**opmL, Putative outer membrane protein, Pseudomonas aeruginosa**

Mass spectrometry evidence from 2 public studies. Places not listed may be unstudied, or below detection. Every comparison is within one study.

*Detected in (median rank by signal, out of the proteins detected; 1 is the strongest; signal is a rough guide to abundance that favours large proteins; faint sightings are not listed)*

  pellicle biofilm | #1100 of 1800 (1 study)
  cultured cells | #2000 of 4400 (1 study)

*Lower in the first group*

  Pseudomonas aeruginosa UCBPP-PA14 cells in MOPS minimal medium; nutrient-replete growth vs 48 h nitrogen starvation: 9.6x (n=4)